ITPRID2 – ITPR interacting domain containing 2 in Chlorocebus sabaeus [A0A0D9RK37]

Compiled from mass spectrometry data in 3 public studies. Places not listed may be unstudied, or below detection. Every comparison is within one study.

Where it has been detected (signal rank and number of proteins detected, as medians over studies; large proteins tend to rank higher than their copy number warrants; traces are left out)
• Vero E6 cells	no. 2400 of 4000 (1 study)
• Vero E6 cells (Chlorocebus sabaeus with Severe acute respiratory syndrome coronavirus 2)	no. 3500 of 5200 (2 studies, 2700 to 4300)
• COS-7 cells	no. 4300 of 7900 (1 study)